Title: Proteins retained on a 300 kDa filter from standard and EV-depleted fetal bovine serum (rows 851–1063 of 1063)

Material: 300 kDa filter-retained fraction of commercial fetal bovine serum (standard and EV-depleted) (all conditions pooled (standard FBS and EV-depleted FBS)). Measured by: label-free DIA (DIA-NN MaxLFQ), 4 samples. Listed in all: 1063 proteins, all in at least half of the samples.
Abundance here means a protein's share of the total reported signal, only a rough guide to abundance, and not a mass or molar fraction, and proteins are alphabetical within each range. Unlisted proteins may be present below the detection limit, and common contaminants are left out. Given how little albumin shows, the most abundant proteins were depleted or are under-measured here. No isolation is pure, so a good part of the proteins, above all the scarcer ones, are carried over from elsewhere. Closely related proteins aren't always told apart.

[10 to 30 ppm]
Gene name	Description
AACS	Acetoacetyl-CoA synthetase
AARS1	Alanine--tRNA ligase
ABCC1	Multidrug resistance-associated protein 1
ACE	Angiotensin-converting enzyme
ACHE	Acetylcholinesterase
ACLY	ATP-citrate synthase
ACOT7	Acyl-CoA thioesterase 7
ADAM17	ADAM metallopeptidase domain 17
ADGRL4	Adhesion G protein-coupled receptor L4
AHNAK	AHNAK nucleoprotein
AKR1D1	Aldo-keto reductase family 1 member D1
ALAD	Delta-aminolevulinic acid dehydratase
ALOX12	Arachidonate 12-lipoxygenase, 12S type
ANGPTL3	Angiopoietin-like 3
ANGPTL4	Angiopoietin-related protein 4
ANTXR2	Anthrax toxin receptor
AP1G1	AP-1 complex subunit gamma
ARHGAP45	Rho GTPase activating protein 45
ATP2C1	Calcium-transporting ATPase type 2C member 1
ATP6V1B2	V-type proton ATPase subunit B, brain isoform
ATP6V1H	V-type proton ATPase subunit H
BUD31	Protein BUD31 homolog
C1QB	Complement C1q subcomponent subunit B
CA3	Carbonic anhydrase 3
CD163L1	SRCR domain-containing protein
CD37	Leukocyte antigen CD37
CD3G	T-cell surface glycoprotein CD3 gamma chain
CGN1	Conglutinin
CHAD	Chondroadherin
CIB1	Calcium and integrin-binding protein 1
CKM	Creatine kinase M-type
CLTA	Clathrin light chain A
CNTN1	Contactin-1
COL14A1	Collagen type XIV alpha 1 chain
CPN1	Carboxypeptidase N catalytic chain
CSN2	Beta-casein
CTSC	Dipeptidyl peptidase 1
CTSF	Cathepsin F
CYFIP1	Cytoplasmic FMR1-interacting protein
DARS1	Aspartate--tRNA ligase, cytoplasmic
DEFB10	Beta-defensin 10
DHFR	Dihydrofolate reductase
DNAJB2	DnaJ heat shock protein family (Hsp40) member B2
DPT	Dermatopontin
DYNC1H1	Dynein cytoplasmic 1 heavy chain 1
ECM2	Extracellular matrix protein 2
EEF1B	Elongation factor 1-beta
EIF1AX	Eukaryotic translation initiation factor 4C
EIF3I	Eukaryotic translation initiation factor 3 subunit I
EIF4E	Eukaryotic translation initiation factor 4E
ERP44	Endoplasmic reticulum resident protein 44
FASN	Fatty acid synthase
FBN1	Fibrillin-1
FHOD1	Formin homology 2 domain containing 1
FSCN1	Fascin
FTCD	Formimidoyltransferase-cyclodeaminase
FTH1	Ferritin heavy chain
GDI1	Rab GDP dissociation inhibitor alpha
GFPT1	glutamine--fructose-6-phosphate transaminase (isomerizing)
GGTA1	N-acetyllactosaminide alpha-1,3-galactosyltransferase
GMFG	Glia maturation factor gamma
GMPR2	GMP reductase 2
GNPTG	N-acetylglucosamine-1-phosphotransferase subunit gamma
GPI	Glucose-6-phosphate isomerase
GPX4	Phospholipid hydroperoxide glutathione peroxidase
GRK6	G protein-coupled receptor kinase
HMGCS1	Hydroxymethylglutaryl-CoA synthase
HSP90B1	Endoplasmin
HSPA5	Endoplasmic reticulum chaperone BiP
HSPG2	Heparan sulfate proteoglycan 2
HTRA1	Serine protease HTRA1
IDH1	Isocitrate dehydrogenase [NADP] cytoplasmic
IGFBP6	Insulin-like growth factor-binding protein 6
IGSF8	Immunoglobulin superfamily member 8
IQGAP1	IQ motif containing GTPase activating protein 1
ITGA1	Integrin subunit alpha 1
JUP	Junction plakoglobin
KHSRP	KH-type splicing regulatory protein
KIF5B	Kinesin-like protein
LAT	Linker for activation of T cells
LECT2	Leukocyte cell-derived chemotaxin-2
LOC509881	Ig-like domain-containing protein
LOC768255	AIG1-type G domain-containing protein
LRRC32	Leucine rich repeat containing 32
LY6G6F	Lymphocyte antigen 6 complex locus protein G6f
MAN2B1	Lysosomal alpha-mannosidase
MAP2K1	MAP2K1 protein
MAT2A	S-adenosylmethionine synthase
MEMO1	Protein MEMO1
MGAT1	Alpha-1,3-mannosyl-glycoprotein 2-beta-N-acetylglucosaminyltransferase
MICAL1	[F-actin]-monooxygenase MICAL1
MOB1A	MOB kinase activator 1B
MRC2	Mannose receptor C type 2
MYO1C	Unconventional myosin-Ic
MYOC	Myocilin
NIBAN2	Niban apoptosis regulator 2
NME2	Nucleoside diphosphate kinase B
NOTCH1	Neurogenic locus notch homolog protein 1
NOTCH2	Notch receptor 2
NPTN	Neuroplastin
P4HA1	Prolyl 4-hydroxylase subunit alpha-1
P4HB	Protein disulfide-isomerase
P52898	Dihydrodiol dehydrogenase 3
PABPN1	Polyadenylate-binding protein 2
PAPSS2	3'-phosphoadenosine 5'-phosphosulfate synthase 2
PDE9A	Phosphodiesterase
PDGFRB	Platelet-derived growth factor receptor beta
PDLIM5	PDZ and LIM domain 5
PEPD	Peptidase D
PGAP6	Post-GPI attachment to proteins 6
PHOSPHO1	Phosphoethanolamine/phosphocholine phosphatase 1
PKHD1L1	PKHD1 like 1
PLEKHA2	Pleckstrin homology domain-containing family A member 2
PLSCR3	Phospholipid scramblase
PPP2CA	Serine/threonine-protein phosphatase 2A catalytic subunit alpha isoform
PRDX1	Peroxiredoxin-1
PRG4	Proteoglycan 4
PSAT1	Phosphoserine aminotransferase
PSMA4	Proteasome subunit alpha type-4
PSMA6	Proteasome subunit alpha type-6
PSMA7	Proteasome subunit alpha type-7
PSMC2	26S proteasome regulatory subunit 7
PTP4A1	Protein tyrosine phosphatase 4A1
PTPN11	Tyrosine-protein phosphatase non-receptor type
PTPN6	Tyrosine-protein phosphatase non-receptor type
RALA	RAS like proto-onco A
RASGRP2	RAS guanyl-releasing protein 2
RECK	Reversion inducing cysteine rich protein with kazal motifs
RELT	RELT TNF receptor
RFTN1	Raftlin, lipid raft linker 1
RHBDF2	Inactive rhomboid protein
RPL13A	Large ribosomal subunit protein uL13
RPLP0	Large ribosomal subunit protein uL10
RUVBL1	RuvB-like helicase
SAR1B	Small COPII coat GTPase SAR1B
SCAMP3	Secretory carrier-associated membrane protein 3
SERPINB6	Serpin B6
SH3GLB1	Endophilin-B1
SIRT2	Sirtuin 2
SLC7A1	Solute carrier family 7 member 1
SNTB2	Syntrophin beta 2
SNX2	Sorting nexin-2
SPTA1	Spectrin alpha, erythrocytic 1
SPTB	Spectrin beta chain
SRGN	Proteoglycan 1-like
STX2	Syntaxin 2
TG	Thyroglobulin
TIMD4	T cell immunoglobulin and mucin domain containing 4
TNC	Tenascin C
TPMT	Thiopurine S-methyltransferase
TSPAN14	Tetraspanin
URAD	2-oxo-4-hydroxy-4-carboxy-5-ureidoimidazoline decarboxylase
VARS1	Valine--tRNA ligase
VPS25	Vacuolar protein-sorting-associated protein 25
VPS36	Vacuolar protein-sorting-associated protein 36
XYLB	Xylulose kinase
YWHAH	14-3-3 protein eta

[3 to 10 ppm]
Gene	Name
AKR1B1	Aldo-keto reductase family 1 member B1
AP2B1	AP-1 complex subunit beta-1
ARHGAP1	Rho GTPase activating protein 1
BAX	Apoptosis regulator BAX
BBOX1	gamma-butyrobetaine dioxygenase
BGN	Biglycan
BOLA-DRB3	Ig-like domain-containing protein
CFD	Complement factor D
CLINT1	Clathrin interactor 1
COL12A1	Collagen type XII alpha 1 chain
CPD	Carboxypeptidase D
CPNE2	Copine 2
CSK	Tyrosine-protein kinase CSK
CTSB	Cathepsin B
DCTN1	Dynactin subunit 1
DNAJB1	DnaJ homolog subfamily B member 1
DPYSL3	Dihydropyrimidinase like 3
EIF2S2	Eukaryotic translation initiation factor 2 subunit 2
EIF5	Eukaryotic translation initiation factor 5
ENPP6	Glycerophosphocholine choline phosphodiesterase ENPP6
FCRL1	Fc receptor like 1
GDPD2	Glycerophosphodiester phosphodiesterase domain containing 2
ICOSLG	Inducible T cell costimulator ligand
LGALS9	Galectin-9
LYPLA2	palmitoyl-protein hydrolase
MAN2A1	Alpha-mannosidase
NCK2	Cytoplasmic protein
PABPC1	Polyadenylate-binding protein 1
PCDHGC3	PCDHGC3 protein
PDE5A	cGMP-specific 3',5'-cyclic phosphodiesterase
PPP1CA	Serine/threonine-protein phosphatase PP1-alpha catalytic subunit
PRKAR2A	cAMP-dependent protein kinase type II-alpha regulatory subunit
PSMB2	Proteasome subunit beta type-2
PSMD1	26S proteasome non-ATPase regulatory subunit 1
PTPRJ	peptidylprolyl isomerase
RAB13	Ras-related protein Rab-13
RPL35A	Large ribosomal subunit protein eL33
RPS2	Small ribosomal subunit protein uS5
RPS23	Small ribosomal subunit protein uS12
RPS8	Small ribosomal subunit protein eS8
SCAMP2	Secretory carrier-associated membrane protein
SEC13	Protein SEC13 homolog
SNX5	Sorting nexin-5
TPP1	Tripeptidyl-peptidase 1
TSPAN32	Tetraspanin 32
USP4	Ubiquitin carboxyl-terminal hydrolase 4
VIM	Vimentin
VPS13C	Vacuolar protein sorting 13 homolog C
VPS35	Vacuolar protein sorting-associated protein 35
XPO7	Exportin 7
YOD1	Ubiquitin thioesterase OTU1

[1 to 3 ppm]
Id	Protein name
A0A3Q1MT20	Beta-defensin 1
DSP	Desmoplakin
MYH11	MYH11 protein
PTGR1	Prostaglandin reductase 1
TUBB4A	Tubulin beta-4A chain